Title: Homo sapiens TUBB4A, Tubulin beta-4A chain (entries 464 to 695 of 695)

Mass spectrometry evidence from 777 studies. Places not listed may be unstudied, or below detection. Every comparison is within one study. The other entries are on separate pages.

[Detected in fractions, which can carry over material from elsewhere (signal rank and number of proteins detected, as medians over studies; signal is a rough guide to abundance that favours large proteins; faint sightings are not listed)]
cerebral cortex, insoluble fraction	rank 8 of 1200 (1 study)
substantia nigra pars compacta, neuromelanin granules	rank 8 of 1200 (1 study)
middle frontal gyrus, membranes	rank 10 of 1700 (1 study)
HEK293F cells, cytoplasm	rank 20 of 5700 (1 study)
prefrontal cortex, extracellular vesicles	rank 8 of 820 (1 study)
rhabdomyosarcoma cells, membranes	rank 20 of 4500 (1 study)
frontal cortex, sarkosyl-insoluble fraction	rank 12 of 1400 (2 studies, 12 to 13)
subventricular zone, extracellular matrix	rank 9 of 700 (1 study)
retina, extracellular vesicles	rank 15 of 1300 (1 study)
cerebral cortex, synaptosomes	rank 13 of 840 (1 study)
parietal cortex, extracellular matrix	rank 11 of 590 (1 study)
NCCIT cells, membranes	rank 28 of 3400 (1 study)
cerebral cortex, sarkosyl-insoluble fraction	rank 24 of 1800 (1 study)
myoblasts, membranes	rank 33 of 3000 (1 study)
T128 cells, cell surface	rank 35 of 2800 (1 study)
substantia nigra, synaptosomes	rank 27 of 1100 (1 study)
Jurkat cells, extracellular vesicles	rank 34 of 1600 (1 study)
naive pluripotent stem cells, chromatin	rank 65 of 5600 (1 study)
cerebral cortex, synaptoneurosomes	rank 64 of 5400 (1 study)
fetal cortex cerebroids, soluble ECM fraction	rank 51 of 2800 (1 study)
H69AR cells, membranes	rank 35 of 830 (1 study)
MM.1S cells, cell surface	rank 69 of 2900 (1 study)
HCT116 cells, extracellular vesicles	rank 33 of 630 (1 study)
cerebral cortex, microvessels	rank 110 of 6100 (1 study)
fetal cortex cerebroids, insoluble extracellular matrix fraction	rank 69 of 2500 (1 study)
hippocampus, extracellular matrix	rank 32 of 500 (1 study)
HEK293 cells, polysome fractions 9-10	rank 77 of 2900 (1 study)
MRC-5 cells, membranes	rank 66 of 1800 (2 studies, 53 to 80)
prefrontal cortex, extracellular matrix	rank 42 of 350 (1 study)
spinal cord, insoluble fraction	rank 63 of 690 (1 study)
HEK293T cells, lysosomes	rank 130 of 2700 (1 study)
HEK293 cells, polysome fractions 11-20	rank 120 of 2300 (1 study)
HEK293T cells, microsomes	rank 210 of 6400 (1 study)
liver, RIPA-insoluble fraction	rank 100 of 1600 (1 study)
angular gyrus, Sarkosyl-soluble fraction	rank 170 of 4000 (1 study)
HAP1 cells, mitochondria	rank 140 of 2700 (1 study)
lung scaffold, decellularized extracellular matrix	rank 63 of 480 (1 study)
spinal cord, synaptoneurosomes	rank 220 of 5500 (1 study)
frontal cortex, high-speed pellet	rank 100 of 1100 (1 study)
BLaER1 cells, chromatin	rank 220 of 4800 (1 study)
fetal cortex cerebroids, cellular CHAPS-soluble fraction	rank 180 of 2700 (1 study)
cingulate gyrus, sarkosyl-insoluble fraction	rank 120 of 1100 (1 study)
cerebellum, extracellular matrix	rank 71 of 390 (1 study)
white matter, extracellular vesicles	rank 240 of 3500 (1 study)
angular gyrus, sarkosyl-insoluble fraction	rank 390 of 7500 (1 study)
prefrontal cortex, large extracellular vesicles	rank 150 of 1100 (1 study)
iPSC-derived motor neurons, synaptosomes	rank 270 of 3300 (1 study)
pancreatic cancer cell lines, culture medium	rank 210 of 1800 (1 study)
AMO-1 cells, cell surface	rank 270 of 3000 (2 studies, 72 to 470)
pancreatic cancer cell lines, cell surface	rank 300 of 3600 (1 study)
retina, RIPA buffer extract	rank 350 of 4600 (1 study)
retina, lysis buffer extract	rank 350 of 4400 (1 study)
kidney tubulointerstitium, extracellular matrix-enriched fraction	rank 210 of 1500 (1 study)
A549 cells, early endosomes (Homo sapiens with Influenza A virus)	rank 550 of 7400 (1 study)
frontal cortex, aggregate-depleted supernatant	rank 250 of 1500 (1 study)
brain, total lysate	rank 220 of 1100 (1 study)
HEK293F cells, nucleus	rank 490 of 5100 (1 study)
ARH-77 cells, cell surface	rank 350 of 2500 (1 study)
MT-2 cells, culture medium (Homo sapiens with human T-lymphotropic virus 1)	rank 210 of 830 (1 study)
glomerulus, extracellular matrix-enriched fraction	rank 240 of 1100 (1 study)
A549 cells, late endosomes (Homo sapiens with Influenza A virus)	rank 710 of 7200 (1 study)
brain microvessels, microvessels	rank 340 of 1600 (1 study)
IMR-90 cells, insoluble fraction	rank 800 of 7300 (1 study)
MIA PaCa-2 cells, cell surface	rank 350 of 1300 (1 study)
glioblastoma cells, mitochondria-associated membranes	rank 820 of 7500 (1 study)
hippocampus, RIPA buffer extract	rank 630 of 4200 (1 study)
HCT116 cells, cytoplasm	rank 520 of 2700 (1 study)
coronary artery endothelial cells, nucleus	rank 340 of 1200 (1 study)
HEK293 cells, soluble fraction	rank 680 of 4300 (1 study)
Jurkat cells, SMA-resistant membranes	rank 420 of 1500 (1 study)
L363 cells, cell surface	rank 620 of 3000 (1 study)
NCI-H358 tumoroids, extracellular matrix extract	rank 580 of 2500 (1 study)
REH cells, cell surface	rank 600 of 2300 (1 study)
iPSC-derived cortical neurons, insoluble fraction	rank 740 of 3200 (1 study)
U2OS cells, microtubule-enriched residue	rank 700 of 2800 (1 study)
hippocampus, lysis buffer extract	rank 920 of 4300 (1 study)
NGP cells, plasma membrane	rank 1100 of 5500 (1 study)
RS4;11 cells, cell surface	rank 730 of 2600 (1 study)
NB-EBC1 cells, plasma membrane	rank 1100 of 5000 (1 study)
LAPC-4 cells, extracellular vesicles	rank 1200 of 5600 (1 study)
neuroblastoma xenograft, plasma membrane	rank 1100 of 4400 (1 study)
retinal pigment epithelium, mitochondria-enriched fraction	rank 1100 of 4100 (1 study)
MDA-MB-231 cells, cytosol	rank 1200 of 4200 (1 study)
NBL-S cells, plasma membrane	rank 1400 of 4800 (1 study)

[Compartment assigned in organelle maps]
cytosol	U2OS cells, HEK293 cells, iNeurons, CFBE41o- cells, A549 cells

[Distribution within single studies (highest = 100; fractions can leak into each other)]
bone cancer cell lines 100, prostate cancer cell lines 90, skin cancer cell lines 74, haematopoietic and lymphoid cancer cell lines 55, down to thyroid cancer cells 7
MDA-MB-157 cells 100, HCC1143 cells 41, CAL-51 cells 33, SUM149PT cells 17, down to MCF7 cells 8
HCC1599 cells 100, HCC2157 cells 78, HCC1937 cells 72, BT-549 cells 59, down to MDA-MB-231 cells 24
cortical neurons 100, neural progenitor cells 12, induced pluripotent stem cells 11
REH cells cell surface 100, RS4;11 cells cell surface 54, KOPN-8 cells cell surface 53, BEL-1 cells cell surface 30, down to SEM cells cell surface 13
SIG-M5 cells 100, THP-1 cells 79, MM1 cells 66, MM6 cells 41, down to PLB-985 cells 1
SH-4 cells 100, SK-MEL-1 cells 61, G-361 cells 43, SK-MEL-3 cells 24, down to RPMI-7951 cells 3
REH cells 100, RCH-ACV cells 90, CCRF-HSB-2 cells 89, KARPAS-45 cells 85, down to HPB-ALL cells 7
COR-L24 cells 100, TT cells 78, KYSE-270 cells 47, SU.86.86 cells 13
foreskin fibroblasts 100, 2102Ep cells 86, embryonic stem cells 20
spinal cord 100, subplate 74, cerebral cortex 63, cerebellar white matter 39, down to dorsal subventricular zone 22
Huh-6 cells 100, Huh7 cells 95, HuH-1 cells 89, PH5CH cells 83, down to PH5CH-LTm cells 30
SH-SY5Y cells 100, NLF cells 77, NBL-S cells 17
PANC-1 and stellate cell co-culture 100, PANC-1 cells 90, pancreatic stellate cells 40
fractions of neural stem cells: cytosol 100, whole 75, nucleus 35
fractions of HEK293T cells: whole 100, microsomes 75, SEC61b-positive ER membrane vesicles 39
fractions of MDA-MB-231 cells: small extracellular vesicles 100, blebbisomes 59, motile vesicles 58, large extracellular vesicles 16

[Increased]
vemurafenib (24 h) vs untreated — human A375 melanoma cells — 1.9-fold (n=3)
CR-1-31-B (10 nM, 36 h) vs DMSO — human A375 melanoma cells — 1.7-fold (n=4)
CR-1-31-B (10 nM, 36 h) vs DMSO — BRAF-inhibitor-resistant human A375R melanoma cells selected with PLX4032 — 1.7-fold (n=4)
gefitinib (48 h) vs untreated, both with BCL6 siRNA — human A431 epidermoid carcinoma cells — 1.5-fold (n=3)
term vs second trimester gestation — extracellular vesicles isolated from human amniotic fluid — 2.2-fold (n=6)
SARS-CoV-2 infection (24 h) vs mock — human Calu-3 cells — 2.1-fold (n=3)
day 43 vs day 0 of differentiation — human cerebral organoids derived from stem cells — 1.5-fold (n=4)
day 70 vs day 0 of differentiation — human cerebral organoids derived from stem cells — 2.6-fold (n=4)
day 120 vs day 0 of differentiation — human cerebral organoids derived from stem cells — 3-fold (n=4)
subarachnoid hemorrhage vs control — cerebrospinal fluid from human patients — 2.2-fold (n=4)
neurons vs neural progenitor cells — cortical neurons differentiated from human induced pluripotent stem cells vs neural progenitor cells differentiated from human induced pluripotent stem cells — 7.5-fold (n=6)
cortical organoids (IDMA medium) vs undifferentiated iPSCs — 10-week cortical organoids differentiated from human induced pluripotent stem cells vs human induced pluripotent stem cells (UCLiOO017-A-1 line) — 5.4-fold (n=3)
cortical organoids (BrainPhys medium) vs undifferentiated iPSCs — 10-week cortical organoids differentiated from human induced pluripotent stem cells vs human induced pluripotent stem cells (UCLiOO017-A-1 line) — 6.8-fold (n=3)
14 days of differentiation (PBS) vs undifferentiated — human neural stem cells differentiated in culture for 14 days vs human neural stem cells in culture — 1.7-fold (n=3)
DRESS vs healthy skin — pan-cytokeratin-positive keratinocytes laser-microdissected from FFPE skin biopsies of people — 1.7-fold (n=5)
5 µM DDI199 (48 h) vs untreated — patient-derived GNS166 glioma stem cells — 3.8-fold (n=3)
GTPBP8 knockout vs wild type — mitochondria isolated from human HEK293 cells — 2-fold (n=3)
LYSET knockout vs wild type — lysosomes purified from human HEK293T cells — 1.6-fold (n=3)
14 days on 3D PDMS scaffolds vs day 0 — CD34-positive hematopoietic stem cells from mobilized peripheral blood of healthy donors, expanded in vitro — 1.7-fold (n=4)
day 12 of hepatogenic differentiation vs day 0 undifferentiated — human induced pluripotent stem cells undergoing hepatogenic differentiation — 6.4-fold (n=4)
day 12 of HC3X differentiation vs day 0 undifferentiated — human induced pluripotent stem cells undergoing hepatogenic differentiation — 12-fold (n=4)
day 20 of HC3X differentiation vs day 0 undifferentiated — human induced pluripotent stem cells undergoing hepatogenic differentiation — 3.3-fold (n=4)
HNF4A SUMO consensus motif mutant (K365R, D367A) vs wild type, at day 9 — hepatic progenitor cells (day 9 of differentiation) derived from human embryonic stem cells — 1.7-fold (n=4)
acetaminophen vs DMSO vehicle — human HepG2 hepatoma cells — 2.1-fold (n=3)
induced hepatocytes vs iPSCs, both control — induced hepatocytes differentiated from human iPSCs in culture vs human induced pluripotent stem cells — 12-fold (n=5)
Ngn2-induced neurons (18 days) vs hiPSCs — human hiPSC-derived Ngn2-induced neurons vs human hiPSCs — 55-fold (n=2)
day 1 vs day 0 of neuronal differentiation — H9 human embryonic stem cells differentiating into induced neurons by NGN2 induction — 1.8-fold (n=2)
day 2 vs day 0 of neuronal differentiation — H9 human embryonic stem cells differentiating into induced neurons by NGN2 induction — 1.7-fold (n=2)
day 6 vs day 0 of neuronal differentiation — H9 human embryonic stem cells differentiating into induced neurons by NGN2 induction — 1.7-fold (n=2)
day 8 vs day 0 of neuronal differentiation — H9 human embryonic stem cells differentiating into induced neurons by NGN2 induction — 3.4-fold (n=2); this study has 2 more such comparisons
9 days of differentiation vs undifferentiated iPSCs — human iPSC-derived NGN2-induced glial-free excitatory neurons (igNeurons) differentiated from iPSCs — 14-fold (n=3)
day 15 vs day 9 of differentiation — human iPSC-derived NGN2-induced glial-free excitatory neurons (igNeurons) differentiated from iPSCs — 1.7-fold (n=3)
day 40 neurons vs undifferentiated iPSCs — human iPSC-derived NGN2-induced glial-free excitatory neurons (igNeurons) differentiated from iPSCs — 36-fold (n=3)
day 7 of neuronal induction vs undifferentiated iPSCs — human iPSC-derived cells carrying doxycycline-inducible NGN2, cultured feeder-free — 13-fold (n=3)
day 14 of neuronal induction vs undifferentiated iPSCs — human iPSC-derived cells carrying doxycycline-inducible NGN2, cultured feeder-free — 25-fold (n=3)
day 10 of neuronal differentiation vs undifferentiated iPSCs — human KOLF2.1J iPSCs differentiated into neurons in culture — 2.4-fold (n=5)
day 14 of neuronal differentiation vs undifferentiated iPSCs — human KOLF2.1J iPSCs differentiated into neurons in culture — 3-fold (n=5)
day 21 of neuronal differentiation vs undifferentiated iPSCs — human KOLF2.1J iPSCs differentiated into neurons in culture — 3.7-fold (n=5)
day 28 of neuronal differentiation vs undifferentiated iPSCs — human KOLF2.1J iPSCs differentiated into neurons in culture — 4.3-fold (n=5)
day 5 vs day 0 of doxycycline-induced NGN3 differentiation — human NGN3-inducible iPSC-derived neurons (NGN3m line) differentiated in culture — 1.7-fold (n=3)
day 5 vs day 3 of doxycycline-induced NGN3 differentiation — human NGN3-inducible iPSC-derived neurons (NGN3m line) differentiated in culture — 2.7-fold (n=3)
day 11 of differentiation vs day 0 iPSCs — human Ff-I01 iPSCs differentiated into hepatocyte-like cells in 2D culture — 1.8-fold (n=3)
day 13 of differentiation vs day 0 iPSCs — human Ff-I01 iPSCs differentiated into hepatocyte-like cells in 2D culture — 1.6-fold (n=3)
day 17 of differentiation vs day 0 iPSCs — human Ff-I01 iPSCs differentiated into hepatocyte-like cells in 2D culture — 1.8-fold (n=2)
day 21 of differentiation vs day 0 iPSCs — human Ff-I01 iPSCs differentiated into hepatocyte-like cells in 2D culture — 4.5-fold (n=3)
pitavastatin (24 h) vs DMSO, in BRAF-inhibitor resistant cells — human K029A melanoma cells — 2.2-fold (n=3)
CDS2 knockout vs control sgRNA — human K562 leukemia cells — 1.7-fold (n=4)
imatinib vs untreated in K562 — human K562 chronic myeloid leukemia cells and their imatinib-resistant derivative ImR — 1.3-fold (n=4)
day 34 vs day 22 of differentiation — kidney organoids differentiated from human induced pluripotent stem cells — 1.6-fold (n=3)
MALAT1 knockdown vs negative control — human LM3 hepatocellular carcinoma cells — quantified only in MALAT1 knockdown (n=3)
day 15 of differentiation vs day 0, wild type — human LUHMES cells differentiated towards neurons in culture — 2.7-fold (n=3)
FGF2 (24 h) vs control — human MCF-7 breast cancer cells — 2-fold (n=3)
FGF4 (24 h) vs control — human MCF-7 breast cancer cells — 1.7-fold (n=3)
differentiation time point 10 vs time point 1 — human iPSC-derived patterned motor neurons — 9.7-fold (n=2)
day 21 neural stem cells vs day 0 iPSCs — 3D neural stem cell spheroids derived from human SBAD2 iPSCs by neural induction vs human SBAD2 induced pluripotent stem cells — 1.9-fold (n=5)
RMC-7977 (168 h) vs DMSO — human PANC-1 pancreatic cancer cells — 3.2-fold (n=3)
day 3 vs day 0 of neuronal induction, 2D culture — human ReNcell neural stem cells differentiated into neurons — 2.7-fold (n=2)
day 8 vs day 0 of neuronal induction, 2D culture — human ReNcell neural stem cells differentiated into neurons — 3.4-fold (n=2)
day 18 vs day 0 of neuronal induction, 2D culture — human ReNcell neural stem cells differentiated into neurons — 3.7-fold (n=2)
day 3 vs day 0 of neuronal induction, 3D culture — human ReNcell neural stem cells differentiated into neurons — 2-fold (n=2); this study has 2 more such comparisons
HFrEF without right ventricular dysfunction vs non-failing donor hearts — right ventricular myocardium of human hearts — 2.2-fold (n=10)
HFrEF with right ventricular dysfunction vs non-failing donor hearts — right ventricular myocardium of human hearts — 2.4-fold (n=10)
8 weeks of resistance training vs before training, type II fibers — pooled type II muscle fibers from skeletal muscle of women — 1.8-fold (n=12)
PIK3R2 siRNA vs nonspecific siRNA — human SKOV3 ovarian cancer cells — 1.5-fold (n=3)
synovial sarcoma vs undifferentiated pleomorphic sarcoma — formalin-fixed paraffin-embedded soft tissue sarcoma tumours from patients — 1.8-fold (n=8)
Semliki Forest virus infection vs mock — human THP-1 cells — 1.5-fold (n=4)
temozolomide for 3 days vs untreated — human U251 glioblastoma cells under continuous temozolomide treatment — 1.7-fold (n=5)
temozolomide for 6 days vs untreated — human U251 glioblastoma cells under continuous temozolomide treatment — 1.8-fold (n=5)
temozolomide for 10 days vs untreated — human U251 glioblastoma cells under continuous temozolomide treatment — 1.6-fold (n=5)
DON plus prostratin vs untreated — human U937 promonocytic cells — 1.5-fold (n=3)

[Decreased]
EBV infection (2 days) vs uninfected — primary B cells isolated from human peripheral blood and cultured — 1.8-fold (n=3)
EBV infection (4 days) vs uninfected — primary B cells isolated from human peripheral blood and cultured — 2.7-fold (n=3)
EBV infection (7 days) vs uninfected — primary B cells isolated from human peripheral blood and cultured — 2.8-fold (n=3)
EBV infection (14 days) vs uninfected — primary B cells isolated from human peripheral blood and cultured — 2.6-fold (n=3)
alpha variant SARS-CoV-2 (7 days) vs not infected — human Calu-3 lung adenocarcinoma cells — 1.4-fold (n=3)
development group (neonates and infants) vs children and adults — brain microvessels isolated from post-mortem human cortex — 2.5-fold (n=10)
schizophrenia patient-derived vs healthy control-derived — cerebral organoids (35-40 days in vitro) differentiated from human induced pluripotent stem cells — 1.6-fold (n=8)
colorectal cancer tumor vs adjacent normal tissue — colon tissue from colorectal cancer patients — 1.7-fold (n=45)
colorectal adenocarcinoma vs matched benign colonic mucosa — colorectal adenocarcinoma tissue of colorectal cancer patients vs colonic mucosa of colorectal cancer patients — 1.6-fold (n=15)
LIN28B siRNA vs non-targeting control siRNA — human Daoy medulloblastoma cells — 2.1-fold (n=3)
120 days of differentiation vs undifferentiated stem cells — human neocortex-derived neuroepithelial stem cell cultures — 5.7-fold (n=2)
rosiglitazone vs solvent control — adipocytes differentiated in culture from stromal vascular fraction cells of human subcutaneous adipose tissue — 1.9-fold (n=7)
embryoid body differentiation vs undifferentiated stem cells — embryoid bodies differentiated from human HS980 embryonic stem cells vs human HS980 embryonic stem cells — 1.4-fold (n=3)
neoplastic parenchyma vs histologically healthy acinar parenchyma — microdissected parenchymal regions of pancreas from pancreatic ductal adenocarcinoma patients — 3.1-fold (n=9)
BRG1 knockout after 8 months vs early time point — human HCT116 colorectal cancer cells — 1.5-fold (n=2)
E326K GCase overexpression vs empty vector — human Flp-In T-REx HEK293 cells inducibly expressing V5-FLAG-tagged GCase or empty vector — 1.4-fold (n=2)
MFN2-FLAG re-expression vs MFN2 knockout — human HEK293 cells — 1.7-fold (n=5)
chronic heat stress 39 °C for 1 day vs 37 °C, wild type — human HEK293T cells — 1.7-fold (n=3)
HNF4A DNA-binding domain deletion vs wild type, at day 9 — hepatic progenitor cells (day 9 of differentiation) derived from human embryonic stem cells — 1.9-fold (n=4)
poliovirus (4 h) vs mock — polysomes isolated from human Huh7 cells — 4.1-fold (n=3)
day 3 vs day 0 of doxycycline-induced NGN3 differentiation — human NGN3-inducible iPSC-derived neurons (NGN3m line) differentiated in culture — 1.6-fold (n=3)
day 7 of differentiation vs day 0 iPSCs — human Ff-I01 iPSCs differentiated into hepatocyte-like cells in 2D culture — 1.7-fold (n=3)
chronic BRAF-inhibitor resistant vs parental, both DMSO-treated — human K029A melanoma cells — 62-fold (n=3)
hepatocellular carcinoma vs intrahepatic cholangiocarcinoma on normal liver — fresh-frozen tumour tissue from patients with liver or bile duct cancers — 1.9-fold (n=6)
severe alcohol-related hepatitis vs healthy liver — RIPA-insoluble protein fraction of human liver tissue — 1.5-fold (n=11)
severe alcohol-related hepatitis vs alcohol-related cirrhosis — RIPA-insoluble protein fraction of human liver tissue — 1.9-fold (n=11)
radioresistant vs parental (radiosensitive) — human MDA-MB-231 triple-negative breast cancer cells — 1.7-fold (n=3)
day 59 duct-like organoids vs day 13 pancreatic progenitors — pancreatic cells differentiated in vitro from human embryonic stem cell line HUES8 — 2.2-fold (n=3)
long-term zinc treatment vs untreated — human PC-3 prostate cancer cells — 3.1-fold (n=3)
doxycycline-induced EWSR1-FLI1 knockdown vs untreated — human RD-ES Ewing sarcoma cells with doxycycline-inducible EWSR1-FLI1 shRNA — 1.5-fold (n=3)
12 h after enzymatic dissociation vs undissociated monolayer — human induced pluripotent stem cell-derived retinal pigment epithelium monolayers — 1.3-fold (n=3)
48 h after enzymatic dissociation vs undissociated monolayer — human induced pluripotent stem cell-derived retinal pigment epithelium monolayers — 1.9-fold (n=3)
heterozygous USP7 knockout vs wild type, undifferentiated — human SH-SY5Y neuroblastoma cells — 4.2-fold (n=3)
SW620 vs SW480 cells — human SW620 colorectal adenocarcinoma cells vs human SW480 colorectal adenocarcinoma cells — 2.4-fold (n=3)
2% DMSO vs N2B27 medium without DMSO — human naive pluripotent stem cells differentiated in 2D culture toward trophectoderm — 2.3-fold
temozolomide for 21 days vs untreated — human U251 glioblastoma cells under continuous temozolomide treatment — 1.5-fold (n=5)
laminar shear stress vs static — human umbilical vein endothelial cells (HUVEC) cultured under flow or static conditions — 1.7-fold (n=4)
reconditioning with whole blood vs decellularized — tissue-engineered human veins — 2.7-fold (n=15)
etoposide-resistant WERI-ETOR vs parental WERI-RB1 — human WERI-RB1 retinoblastoma cells — 2-fold (n=5)

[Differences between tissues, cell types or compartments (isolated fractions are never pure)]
P3 subpopulation vs unfractionated bulk sEVs — Homo sapiens cardiac progenitor cells extracellular vesicles — 2.1-fold higher (n=4)
nucleus vs cytosol, resting cells — Homo sapiens CD4+ T cells — 5.3-fold lower (n=3)
membrane/organelle fraction vs cytosol, resting cells — Homo sapiens CD4+ T cells — 3.9-fold lower (n=3)
artery vs adjacent parenchyma, non-demented control — Homo sapiens — 3.5-fold lower (n=4)
isolated cerebral vessels vs bulk cortical tissue — cortical brain tissue of healthy adult humans — 7.3-fold lower (n=4)
DCX-YFP high vs DCX-YFP negative cells, time point 1 — FACS-sorted cells from human cerebral organoids carrying a DCX-YFP reporter — 5.8-fold higher (n=3)
DCX-YFP positive vs negative cells, time point 2 — FACS-sorted cells from human cerebral organoids carrying a DCX-YFP reporter — 6.9-fold higher (n=3)
cortical plate vs ventricular zone — microdissected layers of human developing neocortex — 12-fold higher (n=4, technical repeats)
supermeres vs extracellular vesicle pellet, 2D culture — conditioned medium of human DiFi colorectal cancer cells — 3.4-fold lower (n=3)
supermeres vs extracellular vesicle pellet, 3D culture — conditioned medium of human DiFi colorectal cancer cells — 3.4-fold lower (n=3)
dorsal subventricular zone vs cerebral cortex — formalin-fixed paraffin-embedded mid-gestation human fetal brain tissue (14-16 gestational weeks) — 2.5-fold lower (n=6)
embryonic stem cells vs foreskin fibroblasts — Homo sapiens — 4.5-fold lower (n=3)
nuclear fraction vs cytoplasmic fraction — Homo sapiens HEK293F cells — 9.7-fold lower (n=4)
HT-29 cells vs iPSCs — Homo sapiens — 5.1-fold lower (n=3)
neurites vs somata, wild-type ZNF804A — Homo sapiens iPSC-derived cortical neurons — 3.2-fold higher (n=5)
MoVes vs small EVs — extracellular vesicles from human MDA-MB-231 breast cancer cells — 1.7-fold lower (n=3)
nucleus vs whole cell input — human neural stem cells — 2.1-fold lower (n=4)
nucleus vs cytosol — human neural stem cells — 2.8-fold lower (n=4)
islets vs exocrine tissue, non-pregnant — Homo sapiens — 3.9-fold lower (n=6)
RKO cells vs iPSCs — Homo sapiens — 6.8-fold lower (n=3)
SCC-25 cells vs HSC-6 cells — Homo sapiens — 1.7-fold lower (n=3)